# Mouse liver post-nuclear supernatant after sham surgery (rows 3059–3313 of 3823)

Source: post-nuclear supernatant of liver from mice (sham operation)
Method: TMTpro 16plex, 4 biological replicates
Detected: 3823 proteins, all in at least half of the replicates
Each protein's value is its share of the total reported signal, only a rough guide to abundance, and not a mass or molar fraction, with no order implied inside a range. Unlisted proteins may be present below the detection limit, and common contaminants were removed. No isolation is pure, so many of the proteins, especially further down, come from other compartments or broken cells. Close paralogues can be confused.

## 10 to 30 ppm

| Gene name | Usual location |
| --- | --- |
| Acp2 | lysosome |
| Acsl3 | mitochondrion and peroxisome |
| Actbl2 | cytoplasm and cytoskeleton |
| Afg3l2 | mitochondrion |
| Akap10 | mitochondrion and membrane |
| Alg9 | endoplasmic reticulum |
| Amy1 | secreted |
| Angptl3 | secreted and cell projection |
| Arhgap12 |  |
| Arhgap17 | membrane and cytoplasm |
| Arhgap45 | cytoplasm and cell projection |
| Arl6ip4 | nucleus and nucleolus |
| Armc6 |  |
| Arrb2 | cytoplasm and nucleus |
| Atad3a | mitochondrion |
| Atg9a | preautophagosomal structure membrane and cytoplasmic vesicle |
| Atxn10 | cytoplasm and perinuclear region |
| Bag1 | nucleus and cytoplasm |
| Bdh1 | mitochondrion |
| Bid | cytoplasm and mitochondrion |
| Brd4 | nucleus and chromosome |
| C1rl | secreted |
| Ca1 | cytoplasm |
| Cbfb | nucleus |
| Cbr3 | cytoplasm |
| Cc2d1a | cytoplasm and nucleus |
| Ccnt1 | nucleus |
| Ccz1 | lysosome |
| Cd5l | secreted and cytoplasm |
| Cdc34 | cytoplasm and nucleus |
| Cdh5 | cell junction and adherens junction |
| Cdk18 |  |
| Cdk9 | nucleus and cytoplasm |
| Cdo1 |  |
| Ces1a |  |
| Cfhr1 |  |
| Cgnl1 | cell junction and tight junction |
| Chmp7 | cytoplasm and nucleus |
| Clasp1 | cytoplasm and cytoskeleton |
| Commd7 | cytoplasmic vesicle |
| Cpsf1 | nucleus and nucleoplasm |
| Crlf3 | cytoplasm |
| Ctsl | lysosome and apical cell membrane |
| Cxadr | cell membrane and basolateral cell membrane |
| Dag1 | secreted and extracellular space |
| Dctn4 | cytoplasm and cytoskeleton |
| Dennd4a |  |
| Dhrsx | lipid droplet and secreted |
| Dhx16 |  |
| Dhx58 | cytoplasm |
| Dicer1 | cytoplasm |
| Dmd | cell membrane and sarcolemma |
| Dnajc9 | nucleus and cytoplasm |
| Dph5 |  |
| Dsg2 | cell membrane and cell junction |
| Dtnbp1 | cytoplasm and cytoplasmic vesicle membrane |
| Dusp23 | cytoplasm and cytosol |
| Eef2k |  |
| Ell | nucleus and cajal body |
| Emc10 | secreted and endoplasmic reticulum |
| Eml3 | cytoplasm and cytoskeleton |
| Engase | cytoplasm and cytosol |
| Eno3 | cytoplasm |
| Enoph1 | cytoplasm and nucleus |
| Ergic1 | endoplasmic reticulum and Golgi |
| Exosc5 | nucleus and nucleolus |
| Fads6 | membrane |
| Fam50a | nucleus |
| Fam83h | cytoplasm and cytoskeleton |
| Fermt3 | cell projection and podosome |
| Fkbp11 | membrane |
| Frg1 | nucleus and cajal body |
| Fto | nucleus and cytoplasm |
| Gatd1 | secreted and early endosome |
| Gbp1 | cytoplasmic vesicle membrane and Golgi |
| Gdpgp1 | cytoplasm |
| Gfer | mitochondrion |
| Ggact |  |
| Gipc1 | cytoplasm and membrane |
| Git2 |  |
| Gm3776 |  |
| Gpatch1 |  |
| Gprin3 |  |
| Grk2 | cytoplasm and cell membrane |
| Grsf1 | mitochondrion |
| Gsk3a |  |
| Gtf2f2 | nucleus |
| Gtpbp4 | nucleus and nucleolus |
| Herc1 |  |
| Herpud1 | endoplasmic reticulum |
| Hexa | lysosome |
| Hexb | lysosome and cytoplasmic vesicle |
| Hip1 | cytoplasm and nucleus |
| Hk3 |  |
| Hnf4a | nucleus |
| Hspa13 | microsome and endoplasmic reticulum |
| Hspa1l |  |
| Htra2 | mitochondrion |
| Ifit1 | cytoplasm |
| Igkv12-44 |  |
| Ilkap | cytoplasm |
| Ints4 | nucleus and cytoplasm |
| Isyna1 | cytoplasm |
| Keg1 | cytoplasm and cytoskeleton |
| Khdrbs3 | nucleus |
| Kif16b | cytoplasm and cytoskeleton |
| Lage3 | cytoplasm and nucleus |
| Lamtor1 | lysosome and late endosome membrane |
| Lgals8 | cytoplasmic vesicle and cytoplasm |
| Lipc | secreted |
| Lmo7 |  |
| Lrrc57 | membrane |
| Luzp1 | cytoplasm and cytoskeleton |
| Lyn | cell membrane and nucleus |
| Map3k5 | cytoplasm and endoplasmic reticulum |
| Mapt | cytoplasm and cytosol |
| Mboat7 | endoplasmic reticulum |
| Mcm4 | nucleus and chromosome |
| Mlf2 | cytoplasm and nucleus |
| Mlkl | cytoplasm and cell membrane |
| Mob4 | cytoplasm and perinuclear region |
| Mpi | cytoplasm |
| Mpo | lysosome |
| Mrto4 | nucleus and nucleolus |
| Mtm1 | cytoplasm and cell membrane |
| Mtmr6 | cytoplasm and endoplasmic reticulum |
| Mup3 | secreted |
| Mvk | cytoplasm and peroxisome |
| Myo9b | cytoplasm and cell cortex |
| Naa25 | cytoplasm |
| Naa30 | cytoplasm and nucleus |
| Nat8 | endoplasmic reticulum |
| Nat9 |  |
| Naxe | mitochondrion and secreted |
| Ncoa5 | nucleus |
| Ncor1 | nucleus |
| Nelfb | nucleus |
| Nfkbib | cytoplasm and nucleus |
| Nfs1 | mitochondrion |
| Nme7 | cytoplasm and cytoskeleton |
| Nob1 | nucleus |
| Noc2l | nucleus and nucleoplasm |
| Npl | cytoplasm |
| Nrbf2 | nucleus and cytoplasm |
| Nt5c3a | cytoplasm |
| Nudt14 | cytoplasm |
| Nudt3 | cytoplasm and nucleus |
| Nup98 | nucleus and nuclear pore complex |
| Oard1 | nucleus and nucleoplasm |
| Odr4 | membrane |
| P01864 | secreted |
| Pcf11 | nucleus |
| Pde3b | membrane |
| Pfkp | cytoplasm |
| Phf6 | nucleus and nucleolus |
| Pi4k2a | Golgi and membrane raft |
| Pi4kb | endomembrane system and mitochondrion |
| Pip4k2a | cell membrane and nucleus |
| Plekha6 |  |
| Pnkp | nucleus |
| Ppp4r1 |  |
| Prorsd1 |  |
| Prxl2b | cytoplasm and cytosol |
| Psmg1 | cytoplasm and endoplasmic reticulum |
| Psph | cytoplasm and cytosol |
| Pten | cytoplasm and nucleus |
| Pus7 | nucleus |
| Q3TQI7 | nucleus and chromosome |
| Q3UE31 |  |
| Rab13 | cell membrane and cytoplasmic vesicle membrane |
| Rab32 | mitochondrion and cytoplasmic vesicle |
| Rab43 | cytoplasmic vesicle and phagosome |
| Rab5b | cell membrane and early endosome membrane |
| Rabac1 | cell membrane and cytoplasm |
| Rabggtb |  |
| Rabl6 | nucleus and cytoplasm |
| Rbm22 | nucleus and cytoplasm |
| Rbm28 | nucleus and nucleolus |
| Rbm3 | nucleus and cytoplasm |
| Rbms1 | nucleus |
| Rdh14 |  |
| Reps2 | cytoplasm |
| Rfc1 | nucleus |
| Riox1 | nucleus and nucleolus |
| Rmc1 | lysosome and late endosome membrane |
| Rmdn3 | mitochondrion and cytoplasm |
| Rnf14 | cytoplasm and nucleus |
| Rnf25 | cytoplasm |
| Rps6kb2 | cytoplasm and nucleus |
| Rras | cell membrane |
| Rrm1 | cytoplasm |
| Rrp15 |  |
| Sash1 | cytoplasm |
| Sbno1 | nucleus |
| Seh1l | chromosome and centromere |
| Septin8 | cytoplasm and cytoskeleton |
| Serpina10 | secreted |
| Serpina6 | secreted |
| Sh3pxd2a | cytoplasm and cell projection |
| Shc1 | cytoplasm and cell junction |
| Sik3 | cytoplasm |
| Slc16a7 | cell membrane and cytoplasm |
| Slc25a3 | mitochondrion |
| Smarcb1 | nucleus |
| Smyd5 | cytoplasm |
| Snap23 | cell membrane and synapse |
| Sos1 |  |
| Sp3 | nucleus and pml body |
| Ssr1 | endoplasmic reticulum |
| Ssu72 | nucleus and cytoplasm |
| Stat6 | cytoplasm and nucleus |
| Stk24 | cytoplasm and nucleus |
| Stk25 | cytoplasm and Golgi |
| Stk38l | cytoplasm and cytoskeleton |
| Stk4 | cytoplasm and nucleus |
| Strip1 | cytoplasm |
| Stx16 | Golgi |
| Supt6h | nucleus |
| Tatdn1 | nucleus |
| Tbck | cytoplasm and cytoskeleton |
| Tesk2 | nucleus |
| Tfrc | cell membrane and melanosome |
| Tle1 | nucleus and cytoplasm |
| Tm7sf2 | endoplasmic reticulum and microsome membrane |
| Tmed2 | cytoplasmic vesicle membrane and cytoplasmic vesicle |
| Tnrc6b | cytoplasm and p-body |
| Tom1l2 |  |
| Tor1aip1 | nucleus |
| Tpk1 |  |
| Tra2a | nucleus |
| Trafd1 |  |
| Trmt5 | mitochondrion and nucleus |
| Tsen34 | nucleus and nucleolus |
| Tubg1 | cytoplasm and cytoskeleton |
| Txndc15 | cell projection and cilium membrane |
| Ube2q1 | nucleus and cell projection |
| Ugt1a6 | microsome and endoplasmic reticulum |
| Usp25 | cytoplasm and nucleus |
| Utp3 | nucleus and nucleolus |
| Vamp3 | early endosome membrane and recycling endosome membrane |
| Vipas39 | cytoplasm and cytoplasmic vesicle |
| Vkorc1 | endoplasmic reticulum |
| Vnn3 | cell membrane |
| Vps16 | late endosome membrane and lysosome |
| Vps28 | cell membrane and late endosome membrane |
| Vps51 | Golgi and recycling endosome |
| Wdr13 | nucleus |
| Wdr45 | preautophagosomal structure and cytoplasm |
| Wdr82 | nucleus and chromosome |
| Ythdc2 | cytoplasm and perinuclear region |
| Zfpm1 | nucleus |
| Zfyve21 | cell junction and focal adhesion |
| Zhx2 | nucleus |
| Znf593 | nucleus and nucleolus |
| Zranb2 | nucleus |